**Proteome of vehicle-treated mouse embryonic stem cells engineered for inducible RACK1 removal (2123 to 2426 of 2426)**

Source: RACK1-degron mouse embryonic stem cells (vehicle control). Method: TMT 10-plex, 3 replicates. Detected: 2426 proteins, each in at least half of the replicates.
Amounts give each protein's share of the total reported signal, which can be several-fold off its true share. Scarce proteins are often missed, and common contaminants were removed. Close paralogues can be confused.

Gene name	Description	Abundance (ppm)
Maz	Myc-associated zinc finger protein	13
Ncaph	Condensin complex subunit 2	12
Vps41	Vacuolar protein sorting-associated protein 41 homolog	12
Ell	RNA polymerase II elongation factor ELL	12
Fars2	Phenylalanine--tRNA ligase, mitochondrial	12
Mfap1b/Mfap1a	Microfibrillar-associated protein 1B	12
Otud7b/Otud7a	OTU domain-containing protein 7B	12
Dctn1	Dynactin subunit 1	12
Unc45a	Protein unc-45 homolog A	12
Mrps26	Small ribosomal subunit protein mS26	12
Smg8	Nonsense-mediated mRNA decay factor SMG8	12
Gclm	Glutamate--cysteine ligase regulatory subunit	12
Mpc2	Mitochondrial pyruvate carrier 2	12
Zfp825	Zinc finger protein 825	12
Mcu	Calcium uniporter protein, mitochondrial	12
Scaf4	SR-related and CTD-associated factor 4	12
Skic2	Superkiller complex protein 2	12
Sox2/Sox1/Sox3/…	Transcription factor SOX-2	12
Wdr76	WD repeat-containing protein 76	12
Chd1l	Chromodomain-helicase-DNA-binding protein 1-like	12
Tcf25	Ribosome quality control complex subunit TCF25	11
Mepce	7SK snRNA methylphosphate capping enzyme	11
Top2a	DNA topoisomerase 2-alpha	11
Polr1e	DNA-directed RNA polymerase I subunit RPA49	11
Hexb	Beta-hexosaminidase subunit beta	11
Slc16a3	Monocarboxylate transporter 4	11
Zc3h14	Zinc finger CCCH domain-containing protein 14	11
Usp11	Ubiquitin carboxyl-terminal hydrolase 11	11
Itgb1	Integrin beta-1	11
Exosc5	Exosome complex component RRP46	11
Osbpl11	Oxysterol-binding protein-related protein 11	11
Phf3	PHD finger protein 3	10
Vps26b	Vacuolar protein sorting-associated protein 26B	10
Xpo6	Exportin-6	10
Rap1gds1	Rap1 GTPase-GDP dissociation stimulator 1	10
Kri1	Protein KRI1 homolog	10
Rtf1	RNA polymerase-associated protein RTF1 homolog	10
Cryz	Quinone oxidoreductase	10
Pacsin2	Protein kinase C and casein kinase substrate in neurons protein 2	10
Exoc1	Exocyst complex component 1	10
Fiz1	Flt3-interacting zinc finger protein 1	10
Lsm14a	Protein LSM14 homolog A	10
Glg1	Golgi apparatus protein 1	10
Atp5me	ATP synthase F(0) complex subunit e, mitochondrial	9.9
Klf5/Klf7/Klf4/…	Krueppel-like factor 5	9.9
Wdr33	pre-mRNA 3' end processing protein WDR33	9.9
Ccdc61	Centrosomal protein CCDC61	9.8
Prrc2a	Protein PRRC2A	9.7
Psmg2	Proteasome assembly chaperone 2	9.6
Tfdp1	Transcription factor Dp-1	9.6
Myg1	MYG1 exonuclease	9.5
Psmd9	26S proteasome non-ATPase regulatory subunit 9	9.5
Atxn2	Ataxin-2	9.5
Pkp2	Plakophilin-2	9.5
Ythdc1	YTH domain-containing protein 1	9.4
Rbis	Ribosomal biogenesis factor	9.4
Rsbn1l	Round spermatid basic protein 1-like	9.4
Tfe3/Tfeb/Mitf/…	Transcription factor E3	9.4
Arpc4	Actin-related protein 2/3 complex subunit 4	9.4
Ube2s	Ubiquitin-conjugating enzyme E2 S	9.3
Ivns1abp	Influenza virus NS1A-binding protein homolog	9.3
Ahcyl1/Ahcyl2	S-adenosylhomocysteine hydrolase-like protein 1	9.3
Ppig	Peptidyl-prolyl cis-trans isomerase G	9.3
Pex6	Peroxisomal ATPase PEX6	9.3
Ptges3	Prostaglandin E synthase 3	9.3
Adar	Double-stranded RNA-specific adenosine deaminase	9.2
Cenpe	Centromere-associated protein E	9.2
P3h1	Prolyl 3-hydroxylase 1	9.1
Telo2	Telomere length regulation protein TEL2 homolog	8.8
Prdx5	Peroxiredoxin-5, mitochondrial	8.8
Clptm1	Putative lipid scramblase CLPTM1	8.7
Akr7a2	Aflatoxin B1 aldehyde reductase member 2	8.7
Eipr1	EARP and GARP complex-interacting protein 1	8.5
Nipsnap3b	Protein NipSnap homolog 3B	8.5
Ints6/Ints6l	Integrator complex subunit 6	8.5
Ndufaf1	Complex I intermediate-associated protein 30, mitochondrial	8.3
Trmt1	tRNA (guanine(26)-N(2))-dimethyltransferase	8.3
Appl1	DCC-interacting protein 13-alpha	8.2
Snx12	Sorting nexin-12	8.1
Kctd3	BTB/POZ domain-containing protein KCTD3	8.1
Marcks	Myristoylated alanine-rich C-kinase substrate	8.1
Faf1	FAS-associated factor 1	8
Paf1	RNA polymerase II-associated factor 1 homolog	7.9
Csnk1d/Csnk1e	Casein kinase I isoform delta	7.9
Wrnip1	ATPase WRNIP1	7.9
Rfx1/Rfx2	MHC class II regulatory factor RFX1	7.8
Rai14	Ankycorbin	7.8
Snx18	Sorting nexin-18	7.7
Helz	Probable helicase with zinc finger domain	7.7
Tra2a	Transformer-2 protein homolog alpha	7.7
Gcdh	Glutaryl-CoA dehydrogenase, mitochondrial	7.7
Pola2	DNA polymerase alpha subunit B	7.6
Srbd1	S1 RNA-binding domain-containing protein 1	7.6
Ccnl2	Cyclin-L2	7.6
Htatsf1	17S U2 SnRNP complex component HTATSF1	7.5
H1f10	H1.10 linker histone	7.5
Stag2	Cohesin subunit SA-2	7.4
Tbc1d10b	TBC1 domain family member 10B	7.4
Tm9sf2	Transmembrane 9 superfamily member 2	7.4
Stmn2	Stathmin-2	7.2
Spc24	Kinetochore protein Spc24	7.2
Ap3b1	AP-3 complex subunit beta-1	7.2
Rnf113a1	Ring finger protein 113A1	7.2
Zfp989	Zinc finger protein 989	7.1
Drg1	Developmentally-regulated GTP-binding protein 1	7.1
Zcchc3	Zinc finger CCHC domain-containing protein 3	7
Hs1bp3	HCLS1-binding protein 3	7
Mcat	Malonyl-CoA-acyl carrier protein transacylase, mitochondrial	6.8
Rnf213	E3 ubiquitin-protein ligase RNF213	6.7
Hook2	Protein Hook homolog 2	6.7
Cars2	Probable cysteine--tRNA ligase, mitochondrial	6.7
Sdf4	45 kDa calcium-binding protein	6.6
Gpt2	Alanine aminotransferase 2	6.4
Gm14399	Predicted gene 14399	6.4
Dcp2	m7GpppN-mRNA hydrolase	6.4
Golga5	Golgin subfamily A member 5	6.3
Polr3e	DNA-directed RNA polymerase III subunit RPC5	6.3
Vps33a	Vacuolar protein sorting-associated protein 33A	6.3
Zfp936	Zinc finger protein 936	6.3
Fignl1	Fidgetin-like protein 1	6.3
Eif2ak2	Interferon-induced, double-stranded RNA-activated protein kinase	6.2
Timm17a	Mitochondrial import inner membrane translocase subunit Tim17-A	6.2
Apool	MICOS complex subunit Mic27	6
Nub1	NEDD8 ultimate buster 1	6
Pak4	Serine/threonine-protein kinase PAK 4	5.9
Dmxl2	DmX-like protein 2	5.9
Mrpl14	Large ribosomal subunit protein uL14m	5.9
Zc3hc1	Zinc finger C3HC-type protein 1	5.9
Myl12b/Myl9	Myosin regulatory light chain 12B	5.9
Thada	tRNA (32-2'-O)-methyltransferase regulator THADA	5.8
Ppp2r5e	Serine/threonine-protein phosphatase 2A 56 kDa regulatory subunit epsilon isoform	5.8
Tnks1bp1	182 kDa tankyrase-1-binding protein	5.8
Xrcc1	DNA repair protein XRCC1	5.8
Adnp	Activity-dependent neuroprotector homeobox protein	5.8
Acaa2	3-ketoacyl-CoA thiolase, mitochondrial	5.7
Afg3l1	Mitochondrial inner membrane m-AAA protease component AFG3L1	5.7
Acsl4	Long-chain-fatty-acid--CoA ligase 4	5.6
Ppp3cb/Ppp3ca/Ppp3cc	Serine/threonine-protein phosphatase 2B catalytic subunit beta isoform	5.6
Mark3	MAP/microtubule affinity-regulating kinase 3	5.5
Melk	Maternal embryonic leucine zipper kinase	5.5
Gtf3c5	General transcription factor 3C polypeptide 5	5.5
Qser1	Glutamine and serine-rich protein 1	5.5
Snf8	Vacuolar-sorting protein SNF8	5.5
Ears2	Nondiscriminating glutamyl-tRNA synthetase EARS2, mitochondrial	5.4
Cul7	Cullin-7	5.4
Uimc1	BRCA1-A complex subunit RAP80	5.4
Phf23	PHD finger protein 23	5.3
Basp1	Brain acid soluble protein 1	5.3
Sec24a	Protein transport protein Sec24A	5.3
Ankzf1	tRNA endonuclease ANKZF1	5.2
Ndufa12	NADH dehydrogenase [ubiquinone] 1 alpha subcomplex subunit 12	5.2
Ltv1	Protein LTV1 homolog	5.1
Ncoa3	Nuclear receptor coactivator 3	5.1
Sap18	Histone deacetylase complex subunit SAP18	5.1
Rab5a/Rab5b	Ras-related protein Rab-5A	5
Ncbp2	Nuclear cap-binding protein subunit 2	5
Map7d1	MAP7 domain-containing protein 1	4.9
Hltf	Helicase-like transcription factor	4.9
Tbcb	Tubulin-folding cofactor B	4.9
Rmnd5a/Rmnd5b	E3 ubiquitin-protein ligase RMND5A	4.8
Spats2	Spermatogenesis-associated serine-rich protein 2	4.8
Washc4	WASH complex subunit 4	4.7
Igf2r	Cation-independent mannose-6-phosphate receptor	4.6
Nsmce4a	Non-structural maintenance of chromosomes element 4	4.6
Parg	Poly(ADP-ribose) glycohydrolase	4.5
Ddx54	ATP-dependent RNA helicase DDX54	4.4
Wdr55	WD repeat-containing protein 55	4.4
Ppp6r1	Serine/threonine-protein phosphatase 6 regulatory subunit 1	4.3
Nosip	Nitric oxide synthase-interacting protein	4.3
Scd1/Scd2/Scd3/…	Acyl-CoA desaturase 1	4.2
Napg	Gamma-soluble NSF attachment protein	4.2
Zwilch	Protein zwilch homolog	4.1
Actr10	Actin-related protein 10	4
Atp5mc2/Atp5mc1/Atp5mc3	ATP synthase F(0) complex subunit C2, mitochondrial	4
Samd1	Sterile alpha motif domain-containing protein 1	4
Luzp1	Leucine zipper protein 1	3.9
Cdk5	Cyclin-dependent kinase 5	3.9
Fam118a	Protein FAM118A	3.7
Nhlrc2	NHL repeat-containing protein 2	3.7
Smg1	Serine/threonine-protein kinase SMG1	3.6
Gtse1	G2 and S phase-expressed protein 1	3.6
Patl1	Protein PAT1 homolog 1	3.6
Ric8a	Chaperone Ric-8A	3.6
Cdkal1	Threonylcarbamoyladenosine tRNA methylthiotransferase	3.5
Shq1	Protein SHQ1 homolog	3.4
Hgs	Hepatocyte growth factor-regulated tyrosine kinase substrate	3.4
Txndc17	Thioredoxin domain-containing protein 17	3.4
Gse1	Genetic suppressor element 1	3.4
Znf76/Znf143	Zinc finger protein 76	3.3
Maoa	Amine oxidase [flavin-containing] A	3.3
Sltm	SAFB-like transcription modulator	3.3
Iah1	Isoamyl acetate-hydrolyzing esterase 1 homolog	3.3
Cgn	Cingulin	3.2
Fkbp11	Peptidyl-prolyl cis-trans isomerase FKBP11	3
Clybl	Citramalyl-CoA lyase, mitochondrial	3
Ngdn	Neuroguidin	3
Golga4	Golgin subfamily A member 4	3
Mki67	Proliferation marker protein Ki-67	3
Ythdf2	YTH domain-containing family protein 2	2.9
Tut1	Speckle targeted PIP5K1A-regulated poly(A) polymerase	2.9
Smc5	Structural maintenance of chromosomes protein 5	2.8
Trir	Telomerase RNA component interacting RNase	2.8
Gigyf2	GRB10-interacting GYF protein 2	2.8
Wasf2	Actin-binding protein WASF2	2.8
Actn3	Alpha-actinin-3	2.7
Cald1	Caldesmon 1	2.7
Mrpl40	Large ribosomal subunit protein mL40	2.7
Usp27x/Usp22	Ubiquitin carboxyl-terminal hydrolase 27	2.7
Erlin2/Erlin1	Erlin-2	2.7
Atr	Serine/threonine-protein kinase ATR	2.7
Lama1	Laminin subunit alpha-1	2.6
Cd2bp2	CD2 antigen cytoplasmic tail-binding protein 2	2.6
Dph5	Diphthine methyl ester synthase	2.5
Jade1	Protein Jade-1	2.5
Ctu2	Cytoplasmic tRNA 2-thiolation protein 2	2.5
Sde2	Splicing regulator SDE2	2.5
Ccdc88a	Girdin	2.5
Safb2	Scaffold attachment factor B2	2.4
Gss	Glutathione synthetase	2.3
Znf106	Zinc finger protein 106	2.3
Golga2	Golgin subfamily A member 2	2.2
Serf2	Small EDRK-rich factor 2	2.1
Lemd3	Inner nuclear membrane protein Man1	2.1
Sgo2a	Shugoshin 2A	2.1
Fbxl19	F-box/LRR-repeat protein 19	2
Pphln1	Periphilin-1	2
Alg5	Dolichyl-phosphate beta-glucosyltransferase	1.9
Fads2	Acyl-CoA 6-desaturase	1.9
Mrpl22	Large ribosomal subunit protein uL22m	1.9
Ifrd2	Interferon-related developmental regulator 2	1.9
Vps51	Vacuolar protein sorting-associated protein 51 homolog	1.9
Sec14l1	SEC14-like protein 1	1.9
Pnisr	Arginine/serine-rich protein PNISR	1.8
Mcl1	Induced myeloid leukemia cell differentiation protein Mcl-1 homolog	1.8
Chmp1b1/Chmp1b2	Charged multivesicular body protein 1B1	1.7
Zfp57	Zinc finger protein 57	1.7
Chchd2	Coiled-coil-helix-coiled-coil-helix domain-containing protein 2	1.6
Chd8/Chd7/Chd9/…	Chromodomain-helicase-DNA-binding protein 8	1.6
Rabggtb	Geranylgeranyl transferase type-2 subunit beta	1.6
Mastl	Serine/threonine-protein kinase greatwall	1.6
Atm	Serine-protein kinase ATM	1.5
Anxa7	Annexin A7	1.5
Snap23	Synaptosomal-associated protein 23	1.5
Ralbp1	RalA-binding protein 1	1.5
Ing1	Inhibitor of growth protein 1	1.4
Pms1	PMS1 homolog 1, mismatch repair system component	1.4
Mrm1	rRNA methyltransferase 1, mitochondrial	1.4
Mtss1	Protein MTSS 1	1.4
Taok1/Taok3	Serine/threonine-protein kinase TAO1	1.3
Zim1	Zinc finger, imprinted 1	1.2
Zc3h13	Zinc finger CCCH domain-containing protein 13	1.2
Chmp4c	Charged multivesicular body protein 4c	1.2
Ahdc1	Transcription factor Gibbin	1.2
Atg16l1	Autophagy-related protein 16-1	1.1
Schip1/Iqcj-Schip1	Schwannomin-interacting protein 1	1.1
Atp1a3/Atp1a2/Atp1a4/…	Sodium/potassium-transporting ATPase subunit alpha-3	1.1
Mob1a/Mob1b	MOB kinase activator 1A	1.1
Pqbp1	Polyglutamine-binding protein 1	1
Zc3h11a	Zinc finger CCCH domain-containing protein 11A	1
Cit	Citron Rho-interacting kinase	1
Ylpm1	YLP motif-containing protein 1	0.98
Zscan21	Zinc finger and SCAN domain-containing protein 21	0.95
Znf318	Zinc finger protein 318	0.94
Ythdf3	YTH domain-containing family protein 3	0.84
Katna1	Katanin p60 ATPase-containing subunit A1	0.84
Ccdc88c	Protein Daple	0.83
Bcam	Basal cell adhesion molecule	0.82
Zdbf2	DBF4-type zinc finger-containing protein 2 homolog	0.81
Znf710/Znf366	Zinc finger protein 710	0.8
Gcna	Germ cell nuclear acidic protein	0.77
Ep300	Histone acetyltransferase p300	0.77
Znf219/Znf239/Znf436/…	Zinc finger protein 219	0.73
Rad54b	DNA repair and recombination protein RAD54B	0.72
Pik3c3	Phosphatidylinositol 3-kinase catalytic subunit type 3	0.7
Rras	Ras-related protein R-Ras	0.68
Apaf1	Apoptotic protease-activating factor 1	0.6
Washc2	WASH complex subunit 2	0.56
Ddx55	ATP-dependent RNA helicase DDX55	0.52
Rbsn	Rabenosyn-5	0.51
Ccna2	Cyclin-A2	0.5
Bod1l	Biorientation of chromosomes in cell division protein 1-like 1	0.5
Mettl13	eEF1A lysine and N-terminal methyltransferase	0.49
Pdcd5	Programmed cell death protein 5	0.47
Ankhd1	Ankyrin repeat and KH domain containing 1	0.46
Maged2	Melanoma-associated antigen D1	0.45
Ppp2r5d	Serine/threonine-protein phosphatase 2A 56 kDa regulatory subunit	0.42
Trrap	Transformation/transcription domain-associated protein	0.38
Phf6	PHD finger protein 6	0.37
Sugp1	SURP and G-patch domain-containing protein 1	0.36
Dvl2/Dvl1/Dvl3	Segment polarity protein dishevelled homolog DVL-2	0.36
Dph7	Diphthine methyltransferase	0.35
Ppfia1	Ppfia1 protein	0.32
Wwp2	NEDD4-like E3 ubiquitin-protein ligase WWP2	0.32
Nedd8	Ubiquitin-like protein NEDD8	0.3
Golga3	Golgin subfamily A member 3	0.28
Zc3h18	Zinc finger CCCH domain-containing protein 18	0.28
Usp8	Ubiquitin carboxyl-terminal hydrolase 8	0.28
Mga	MAX gene-associated protein	0.24
Stag3	Cohesin subunit SA-3	0.22
Gnb4/Gnb3	Guanine nucleotide-binding protein subunit beta-4	0.22
Ago4/Ago1/Ago3	Protein argonaute-4	0.19
Virma	Protein virilizer homolog	0.13
Coro7	Coronin-7	0.045
Exoc8	Exocyst complex component 8	0.034